**Rhizobium favelukesii LPU83_1069 Glutathione-dependent peroxiredoxin [W6R8N1]**

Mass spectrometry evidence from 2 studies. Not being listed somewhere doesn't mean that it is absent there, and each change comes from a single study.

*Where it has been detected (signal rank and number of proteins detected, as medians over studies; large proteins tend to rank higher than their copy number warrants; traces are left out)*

- cultured cells; no. 120 of 3300 (1 study)

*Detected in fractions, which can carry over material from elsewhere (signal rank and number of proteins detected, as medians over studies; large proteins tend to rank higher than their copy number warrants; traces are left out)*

- cultured cells, cytosol; no. 140 of 1800 (1 study)
- cultured cells, culture medium; no. 230 of 1000 (1 study)
- cultured cells, membranes; no. 520 of 2800 (1 study)